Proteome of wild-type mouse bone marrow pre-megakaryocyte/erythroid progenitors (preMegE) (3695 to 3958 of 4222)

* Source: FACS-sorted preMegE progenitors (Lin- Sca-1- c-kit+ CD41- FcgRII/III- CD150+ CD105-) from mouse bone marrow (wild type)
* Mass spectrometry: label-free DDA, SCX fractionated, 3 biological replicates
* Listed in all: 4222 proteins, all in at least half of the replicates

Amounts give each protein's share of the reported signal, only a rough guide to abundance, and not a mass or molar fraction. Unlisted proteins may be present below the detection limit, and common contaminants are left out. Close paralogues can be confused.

* Gcdh (Glutaryl-CoA dehydrogenase, mitochondrial) | 8.7 ppm, seen in 2 of 3
* Cog3 (Conserved oligomeric Golgi complex subunit 3) | 8.7 ppm
* Cwf19l2 (CWF19-like protein 2) | 8.7 ppm
* Rab32 (Ras-related protein Rab-32) | 8.6 ppm
* Eng (Endoglin) | 8.6 ppm, seen in 2 of 3
* Dok2 (Docking protein 2) | 8.6 ppm
* Cdkn2aipnl (CDKN2AIP N-terminal-like protein) | 8.6 ppm
* Mrps21 (Small ribosomal subunit protein bS21m) | 8.6 ppm, seen in 2 of 3
* Arl1 (ADP-ribosylation factor-like protein 1) | 8.6 ppm
* Mettl26 (Methyltransferase-like 26) | 8.6 ppm
* Lipe (Hormone-sensitive lipase) | 8.6 ppm
* Pdpk1 (3-phosphoinositide-dependent protein kinase 1) | 8.6 ppm
* Scaf8 (SR-related and CTD-associated factor 8) | 8.6 ppm
* Med31 (Mediator of RNA polymerase II transcription subunit 31) | 8.6 ppm
* Orc1 (Origin recognition complex subunit 1) | 8.6 ppm
* Tubgcp3 (Gamma-tubulin complex component 3) | 8.5 ppm
* Pwwp3a (PWWP domain-containing DNA repair factor 3A) | 8.5 ppm
* Rimoc1 (RAB7A-interacting MON1-CCZ1 complex subunit 1) | 8.5 ppm
* Ccdc6 (Coiled-coil domain-containing protein 6) | 8.5 ppm, seen in 2 of 3
* Ttn (Titin) | 8.5 ppm, seen in 2 of 3
* Rdh11 (Retinol dehydrogenase 11) | 8.5 ppm
* Madd (MAP kinase-activating death domain protein) | 8.5 ppm
* Ndufv3 (NADH:ubiquinone oxidoreductase core subunit V3) | 8.5 ppm, seen in 2 of 3
* Trafd1 (TRAF-type zinc finger domain-containing protein 1) | 8.5 ppm
* Igf2 (Insulin-like growth factor 2) | 8.5 ppm
* Stx8 (Syntaxin-8) | 8.4 ppm
* Vps4a (Vacuolar protein sorting-associated protein 4A) | 8.4 ppm, seen in 2 of 3
* Ptcd2 (Pentatricopeptide repeat-containing protein 2, mitochondrial) | 8.4 ppm
* Med24 (Mediator of RNA polymerase II transcription subunit 24) | 8.4 ppm, seen in 2 of 3
* Kif13b (Kinesin-like protein) | 8.4 ppm
* Limd1 (LIM domain-containing protein 1) | 8.4 ppm
* Tsen54 (tRNA-splicing endonuclease subunit Sen54) | 8.4 ppm
* Mcrs1 (Microspherule protein 1) | 8.4 ppm
* Cenpa (Histone H3-like centromeric protein A) | 8.4 ppm
* Pno1 (RNA-binding protein PNO1) | 8.3 ppm, seen in 2 of 3
* Gins3 (DNA replication complex GINS protein PSF3) | 8.3 ppm
* Gbf1 (Golgi-specific brefeldin A-resistance guanine nucleotide exchange factor 1) | 8.3 ppm
* Gbp3 (Guanylate-binding protein 3) | 8.3 ppm
* Zfx (Zinc finger X-chromosomal protein) | 8.3 ppm
* Trim56 (E3 ubiquitin-protein ligase TRIM56) | 8.3 ppm, seen in 2 of 3
* Gtf2h1 (General transcription factor IIH subunit 1) | 8.3 ppm
* Sp140 (Sp140 nuclear body protein) | 8.3 ppm
* Trmt11 (tRNA (guanine(10)-N(2))-methyltransferase TRMT11) | 8.3 ppm
* Notch2 (Neurogenic locus notch homolog protein 2) | 8.2 ppm
* Cfap418 (Cilia- and flagella-associated protein 418) | 8.2 ppm
* Clip2 (CAP-Gly domain-containing linker protein 2) | 8.2 ppm
* Mpp7 (MAGUK p55 subfamily member 7) | 8.2 ppm
* Arl2bp (ADP-ribosylation factor-like protein 2-binding protein) | 8.2 ppm
* Akt1s1 (Proline-rich AKT1 substrate 1) | 8.2 ppm
* Lsm1 (U6 snRNA-associated Sm-like protein LSm1) | 8.2 ppm, seen in 2 of 3
* Csnk1d (Casein kinase I isoform delta) | 8.2 ppm
* Taf8 (Transcription initiation factor TFIID subunit 8) | 8.1 ppm, seen in 2 of 3
* Nsdhl (Sterol-4-alpha-carboxylate 3-dehydrogenase, decarboxylating) | 8.1 ppm
* Trappc5 (Trafficking protein particle complex subunit 5) | 8.1 ppm
* Epm2aip1 (EPM2A-interacting protein 1) | 8.1 ppm
* Nsmce1 (Non-structural maintenance of chromosomes element 1 homolog) | 8.1 ppm, seen in 2 of 3
* Rmdn1 (Regulator of microtubule dynamics protein 1) | 8.1 ppm
* Ube2r2 (Ubiquitin-conjugating enzyme E2 R2) | 8.1 ppm
* Sik3 (Serine/threonine-protein kinase SIK3) | 8.1 ppm
* Hspa1a/Hspa1b (Heat shock 70 kDa protein 1A) | 8.1 ppm, seen in 2 of 3
* Fam117a (Protein FAM117A) | 8 ppm
* Dhdh (Trans-1,2-dihydrobenzene-1,2-diol dehydrogenase) | 8 ppm
* Ap3s1 (AP-3 complex subunit sigma-1) | 8 ppm, seen in 2 of 3
* Bcap29 (B-cell receptor-associated protein 29) | 8 ppm
* Nipsnap3b (Protein NipSnap homolog 3B) | 8 ppm, seen in 2 of 3
* Tmsb15b1 (Thymosin beta) | 8 ppm, seen in 2 of 3
* Vps51 (Vacuolar protein sorting-associated protein 51 homolog) | 8 ppm
* Zfp512b (Zinc finger protein 512B) | 7.9 ppm, seen in 2 of 3
* Taf5l (TAF5-like RNA polymerase II p300/CBP-associated factor-associated factor 65 kDa subunit 5L) | 7.9 ppm
* Ehd3 (EH domain-containing protein 3) | 7.9 ppm, seen in 2 of 3
* Parp10 (Protein mono-ADP-ribosyltransferase PARP10) | 7.9 ppm
* Pole2 (DNA polymerase epsilon subunit 2) | 7.9 ppm
* Wdr89 (WD repeat-containing protein 89) | 7.9 ppm
* Ccnl2 (Cyclin-L2) | 7.9 ppm, seen in 2 of 3
* Guf1 (Translation factor Guf1, mitochondrial) | 7.8 ppm
* Med25 (Mediator of RNA polymerase II transcription subunit 25) | 7.8 ppm
* Zfyve19 (Abscission/NoCut checkpoint regulator) | 7.8 ppm
* Bcs1l (Mitochondrial chaperone BCS1) | 7.8 ppm
* Kdm2a (Lysine-specific demethylase 2A) | 7.8 ppm
* Plcg1 (1-phosphatidylinositol 4,5-bisphosphate phosphodiesterase gamma-1) | 7.8 ppm
* Utrn (Utrophin) | 7.8 ppm
* Derpc (Decreased expression in renal and prostate cancer protein) | 7.8 ppm, seen in 2 of 3
* Rpain (RPA-interacting protein) | 7.8 ppm, seen in 2 of 3
* Mrpl30 (Large ribosomal subunit protein uL30m) | 7.8 ppm
* Hus1 (Checkpoint protein HUS1) | 7.8 ppm
* Mbtd1 (MBT domain-containing protein 1) | 7.7 ppm, seen in 2 of 3
* Nsmce2 (E3 SUMO-protein ligase NSE2) | 7.7 ppm
* Chfr (E3 ubiquitin-protein ligase CHFR) | 7.7 ppm
* Yars2 (Tyrosine--tRNA ligase, mitochondrial) | 7.7 ppm
* Rcn3 (Reticulocalbin-3) | 7.7 ppm
* Gmip (GEM-interacting protein) | 7.7 ppm
* Custos (Protein CUSTOS) | 7.6 ppm, seen in 2 of 3
* Snapin (SNARE-associated protein Snapin) | 7.6 ppm
* Usf1 (Upstream stimulatory factor 1) | 7.6 ppm, seen in 2 of 3
* Sec61b (Protein transport protein Sec61 subunit beta) | 7.6 ppm, seen in 2 of 3
* Nedd4l (E3 ubiquitin-protein ligase NEDD4-like) | 7.6 ppm
* Wdr83 (WD repeat domain-containing protein 83) | 7.6 ppm
* Kpna6 (Importin subunit alpha-7) | 7.6 ppm
* Lrrc20 (Leucine-rich repeat-containing protein 20) | 7.6 ppm, seen in 2 of 3
* Mink1 (Misshapen-like kinase 1) | 7.6 ppm
* Snip1 (Smad nuclear-interacting protein 1) | 7.6 ppm, seen in 2 of 3
* Znf281 (Zinc finger protein 281) | 7.6 ppm
* Heatr5b (HEAT repeat-containing protein 5B) | 7.6 ppm
* Nkap (NF-kappa-B-activating protein) | 7.5 ppm, seen in 2 of 3
* Wdr45 (WD repeat domain phosphoinositide-interacting protein 4) | 7.5 ppm, seen in 2 of 3
* Zfand5 (AN1-type zinc finger protein 5) | 7.5 ppm, seen in 2 of 3
* Pars2 (Probable proline--tRNA ligase, mitochondrial) | 7.5 ppm
* Med12 (Mediator of RNA polymerase II transcription subunit 12) | 7.5 ppm
* Frmd4a (FERM domain-containing protein 4A) | 7.5 ppm
* Mrpl47 (Large ribosomal subunit protein uL29m) | 7.5 ppm
* Pih1d1 (PIH1 domain-containing protein 1) | 7.5 ppm, seen in 2 of 3
* Rbck1 (RanBP-type and C3HC4-type zinc finger-containing protein 1) | 7.5 ppm
* Zfand2b (AN1-type zinc finger protein 2B) | 7.5 ppm
* Hdac8 (Histone deacetylase 8) | 7.5 ppm
* Tkfc (Triokinase/FMN cyclase) | 7.4 ppm
* Ncapg2 (Condensin-2 complex subunit G2) | 7.4 ppm, seen in 2 of 3
* Acap2 (Arf-GAP with coiled-coil, ANK repeat and PH domain-containing protein 2) | 7.4 ppm
* Thumpd2 (U6 snRNA (guanine-N(2))-methyltransferase THUMPD2) | 7.4 ppm
* Pdcl (Phosducin-like protein) | 7.4 ppm
* Exoc1 (Exocyst complex component 1) | 7.4 ppm, seen in 2 of 3
* Rxfp1 (Relaxin receptor 1) | 7.4 ppm, seen in 2 of 3
* Atp13a3 (Polyamine-transporting ATPase 13A3) | 7.4 ppm
* Ethe1 (Persulfide dioxygenase ETHE1, mitochondrial) | 7.4 ppm, seen in 2 of 3
* Abhd11 (sn-1-specific diacylglycerol lipase ABHD11) | 7.4 ppm, seen in 2 of 3
* Xpnpep3 (Xaa-Pro aminopeptidase 3) | 7.4 ppm
* Syne2 (Nesprin-2) | 7.4 ppm, seen in 2 of 3
* Khnyn (Protein KHNYN) | 7.4 ppm
* Pex14 (Peroxisomal membrane protein PEX14) | 7.3 ppm, seen in 2 of 3
* Sos1 (Son of sevenless homolog 1) | 7.3 ppm
* Gatad1 (GATA zinc finger domain-containing protein 1) | 7.3 ppm, seen in 2 of 3
* Vps41 (Vacuolar protein sorting-associated protein 41 homolog) | 7.3 ppm, seen in 2 of 3
* Men1 (Menin) | 7.3 ppm
* Abcg2 (Broad substrate specificity ATP-binding cassette transporter ABCG2) | 7.3 ppm
* Commd4 (COMM domain-containing protein 4) | 7.3 ppm
* Rassf5 (Ras association domain-containing protein 5) | 7.2 ppm, seen in 2 of 3
* Hip1r (Huntingtin-interacting protein 1-related protein) | 7.2 ppm
* Tasor (Protein TASOR) | 7.2 ppm
* Prmt7 (Protein arginine N-methyltransferase 7) | 7.2 ppm, seen in 2 of 3
* Ckap4 (Cytoskeleton-associated protein 4) | 7.2 ppm
* Utp23 (rRNA-processing protein UTP23 homolog) | 7.2 ppm
* Haus5 (HAUS augmin-like complex subunit 5) | 7.2 ppm
* Gpatch11 (G patch domain-containing protein 11) | 7.2 ppm
* Fra10ac1 (Protein FRA10AC1 homolog) | 7.2 ppm
* Vps18 (Vacuolar protein sorting-associated protein 18 homolog) | 7.2 ppm
* Tbc1d10b (TBC1 domain family member 10B) | 7.1 ppm, seen in 2 of 3
* Dnaaf5 (Dynein axonemal assembly factor 5) | 7.1 ppm, seen in 2 of 3
* Ankrd11 (Ankyrin repeat domain-containing protein 11) | 7.1 ppm, seen in 2 of 3
* Abcb8 (Mitochondrial potassium channel ATP-binding subunit) | 7.1 ppm
* Akap8l (A-kinase anchor protein 8-like) | 7.1 ppm
* Ube2f (NEDD8-conjugating enzyme UBE2F) | 7.1 ppm, seen in 2 of 3
* Kyat1 (Kynurenine--oxoglutarate transaminase 1) | 7.1 ppm
* Abcb10 (ATP-binding cassette sub-family B member 10, mitochondrial) | 7.1 ppm
* Trim32 (E3 ubiquitin-protein ligase TRIM32) | 7.1 ppm
* Prkch (Protein kinase C eta type) | 7.1 ppm, seen in 2 of 3
* Pcgf5 (Polycomb group RING finger protein 5) | 7.1 ppm, seen in 2 of 3
* Trappc12 (Trafficking protein particle complex subunit 12) | 7.1 ppm, seen in 2 of 3
* Stap1 (Signal-transducing adaptor protein 1) | 7.1 ppm, seen in 2 of 3
* Stk3 (Serine/threonine-protein kinase 3) | 7.1 ppm, seen in 2 of 3
* Ell (RNA polymerase II elongation factor ELL) | 7 ppm
* Atad5 (ATPase family AAA domain-containing protein 5) | 7 ppm
* Vps13a (Intermembrane lipid transfer protein VPS13A) | 7 ppm
* Map7d1 (MAP7 domain-containing protein 1) | 7 ppm
* Znf687 (Zinc finger protein 687) | 7 ppm, seen in 2 of 3
* Mrpl22 (Large ribosomal subunit protein uL22m) | 7 ppm, seen in 2 of 3
* Med21 (Mediator of RNA polymerase II transcription subunit 21) | 7 ppm
* Ctsg (Cathepsin G) | 7 ppm, seen in 2 of 3
* Znf428 (Zinc finger protein 428) | 7 ppm
* Phrf1 (PHD and RING finger domain-containing protein 1) | 7 ppm, seen in 2 of 3
* Ccdc137 (Coiled-coil domain-containing protein 137) | 6.9 ppm
* Commd2 (COMM domain-containing protein 2) | 6.9 ppm, seen in 2 of 3
* Ino80 (Chromatin-remodeling ATPase INO80) | 6.9 ppm
* Rbm12b1 (RNA-binding protein 12B-A) | 6.9 ppm
* Eya3 (Protein phosphatase EYA3) | 6.9 ppm
* Fut8 (Alpha-(1,6)-fucosyltransferase) | 6.9 ppm
* Coa7 (Cytochrome c oxidase assembly factor 7) | 6.9 ppm
* Ccny (Cyclin-Y) | 6.9 ppm
* Dars2 (Aspartate--tRNA ligase, mitochondrial) | 6.9 ppm, seen in 2 of 3
* Phf23 (PHD finger protein 23) | 6.9 ppm
* Bicra (BRD4-interacting chromatin-remodeling complex-associated protein) | 6.8 ppm
* Aars2 (Alanine--tRNA ligase, mitochondrial) | 6.8 ppm
* Fam168b (Myelin-associated neurite-outgrowth inhibitor) | 6.8 ppm
* Hdhd5 (Haloacid dehalogenase-like hydrolase domain-containing 5) | 6.8 ppm
* Ptrhd1 (Putative peptidyl-tRNA hydrolase PTRHD1) | 6.8 ppm, seen in 2 of 3
* Eral1 (GTPase Era, mitochondrial) | 6.8 ppm, seen in 2 of 3
* Arb2a (Cotranscriptional regulator ARB2A) | 6.8 ppm, seen in 2 of 3
* Gfm2 (Ribosome-releasing factor 2, mitochondrial) | 6.8 ppm
* Trmt1 (tRNA (guanine(26)-N(2))-dimethyltransferase) | 6.8 ppm
* Polr3c (DNA-directed RNA polymerase III subunit RPC3) | 6.8 ppm
* Serpinh1 (Serpin H1) | 6.8 ppm, seen in 2 of 3
* Raf1 (RAF proto-oncogene serine/threonine-protein kinase) | 6.8 ppm
* Usp34 (Ubiquitin carboxyl-terminal hydrolase 34) | 6.8 ppm
* Camk1d (Calcium/calmodulin-dependent protein kinase type 1D) | 6.7 ppm
* Ptpre (Receptor-type tyrosine-protein phosphatase epsilon) | 6.7 ppm, seen in 2 of 3
* Ints2 (Integrator complex subunit 2) | 6.7 ppm
* Galm (Galactose mutarotase) | 6.7 ppm, seen in 2 of 3
* Irf9 (Interferon regulatory factor 9) | 6.7 ppm, seen in 2 of 3
* Cdk17 (Cyclin-dependent kinase 17) | 6.7 ppm, seen in 2 of 3
* Cog7 (Conserved oligomeric Golgi complex subunit 7) | 6.7 ppm
* Orc5 (Origin recognition complex subunit 5) | 6.7 ppm
* Ccdc88a (Girdin) | 6.6 ppm, seen in 2 of 3
* Lemd2 (LEM domain-containing protein 2) | 6.6 ppm
* Camk2d (Calcium/calmodulin-dependent protein kinase type II subunit delta) | 6.6 ppm
* Vps35l (VPS35 endosomal protein-sorting factor-like) | 6.6 ppm
* Ankrd52 (Serine/threonine-protein phosphatase 6 regulatory ankyrin repeat subunit C) | 6.6 ppm
* Nudt3 (Diphosphoinositol polyphosphate phosphohydrolase 1) | 6.6 ppm, seen in 2 of 3
* Med22 (Mediator of RNA polymerase II transcription subunit 22) | 6.6 ppm, seen in 2 of 3
* Pbx2 (Pre-B-cell leukemia transcription factor 2) | 6.5 ppm, seen in 2 of 3
* Matk (Megakaryocyte-associated tyrosine-protein kinase) | 6.5 ppm
* Cbx8 (Chromobox protein homolog 8) | 6.5 ppm, seen in 2 of 3
* Epn1 (Epsin-1) | 6.5 ppm, seen in 2 of 3
* Tmem87a (Transmembrane protein 87A) | 6.5 ppm, seen in 2 of 3
* Ring1 (E3 ubiquitin-protein ligase RING1) | 6.5 ppm, seen in 2 of 3
* Tbc1d17 (TBC1 domain family member 17) | 6.4 ppm
* Bicd2 (Protein bicaudal D homolog 2) | 6.4 ppm
* Cryzl2 (Quinone oxidoreductase-like protein 2) | 6.4 ppm, seen in 2 of 3
* Gtf2h2 (General transcription factor IIH subunit 2) | 6.4 ppm, seen in 2 of 3
* Mzt1 (Mitotic-spindle organizing protein 1) | 6.4 ppm
* Anapc5 (Anaphase-promoting complex subunit 5) | 6.4 ppm, seen in 2 of 3
* Ttc9c (Tetratricopeptide repeat protein 9C) | 6.3 ppm
* Acsf3 (Malonate--CoA ligase ACSF3, mitochondrial) | 6.3 ppm
* Irak4 (Interleukin-1 receptor-associated kinase 4) | 6.3 ppm
* DSCC1 (Sister chromatid cohesion protein DCC1) | 6.3 ppm
* Fam3c (Protein FAM3C) | 6.3 ppm
* Commd7 (COMM domain-containing protein 7) | 6.3 ppm
* Washc4 (WASH complex subunit 4) | 6.3 ppm
* Ripor2 (Rho family-interacting cell polarization regulator 2) | 6.3 ppm, seen in 2 of 3
* Slamf1 (Signaling lymphocytic activation molecule) | 6.3 ppm, seen in 2 of 3
* Iqsec1 (IQ motif and SEC7 domain-containing protein 1) | 6.3 ppm, seen in 2 of 3
* Pfkfb2 (6-phosphofructo-2-kinase/fructose-2,6-bisphosphatase 2) | 6.2 ppm, seen in 2 of 3
* Sptlc1 (Serine palmitoyltransferase 1) | 6.2 ppm, seen in 2 of 3
* Cdk19 (Cyclin-dependent kinase 19) | 6.2 ppm
* Zmynd11 (Zinc finger MYND domain-containing protein 11) | 6.2 ppm, seen in 2 of 3
* Znf280c (Zinc finger protein 280C) | 6.2 ppm, seen in 2 of 3
* Smg8 (Nonsense-mediated mRNA decay factor SMG8) | 6.1 ppm
* Emb (Embigin) | 6.1 ppm, seen in 2 of 3
* Rmdn3 (Regulator of microtubule dynamics protein 3) | 6.1 ppm, seen in 2 of 3
* Nek7 (Serine/threonine-protein kinase Nek7) | 6.1 ppm
* Cnot4 (CCR4-NOT transcription complex subunit 4) | 6.1 ppm
* Kdm2b (Lysine-specific demethylase 2B) | 6.1 ppm, seen in 2 of 3
* Ppp1r12c (Protein phosphatase 1 regulatory subunit 12C) | 6.1 ppm
* Rbks (Ribokinase) | 6.1 ppm
* Bend3 (BEN domain-containing protein 3) | 6 ppm
* Hmga2 (High mobility group protein HMGI-C) | 6 ppm, seen in 2 of 3
* Abcd3 (ATP-binding cassette sub-family D member 3) | 6 ppm, seen in 2 of 3
* Ythdc2 (3'-5' RNA helicase YTHDC2) | 6 ppm
* Mrpl9 (Large ribosomal subunit protein bL9m) | 6 ppm, seen in 2 of 3
* Dlg3 (Disks large homolog 3) | 6 ppm, seen in 2 of 3
* Mga (MAX gene-associated protein) | 6 ppm, seen in 2 of 3
* Zfp91 (E3 ubiquitin-protein ligase ZFP91) | 6 ppm
* Agfg2 (Arf-GAP domain and FG repeat-containing protein 2) | 6 ppm, seen in 2 of 3
* Nfia (Nuclear factor 1 A-type) | 6 ppm, seen in 2 of 3
* Zzef1 (Zinc finger ZZ-type and EF-hand domain-containing protein 1) | 6 ppm, seen in 2 of 3
* Gnas (Guanine nucleotide-binding protein G(s) subunit alpha isoforms short) | 6 ppm, seen in 2 of 3
* Sema4d (Semaphorin-4D) | 6 ppm, seen in 2 of 3
* Pip4p2 (Type 2 phosphatidylinositol 4,5-bisphosphate 4-phosphatase) | 5.9 ppm, seen in 2 of 3
* Mocs1 (Molybdenum cofactor biosynthesis protein 1) | 5.9 ppm
* Patl1 (Protein PAT1 homolog 1) | 5.9 ppm, seen in 2 of 3
* Fpgs (Folylpolyglutamate synthase, mitochondrial) | 5.9 ppm, seen in 2 of 3
* Ccdc50 (Coiled-coil domain-containing protein 50) | 5.9 ppm, seen in 2 of 3
* Rab37 (Ras-related protein Rab-37) | 5.9 ppm
* Fibp (Acidic fibroblast growth factor intracellular-binding protein) | 5.8 ppm
* Slc25a21 (Mitochondrial 2-oxodicarboxylate carrier) | 5.8 ppm, seen in 2 of 3
* Dcun1d5 (DCN1-like protein 5) | 5.8 ppm
* Usp16 (Ubiquitin carboxyl-terminal hydrolase 16) | 5.8 ppm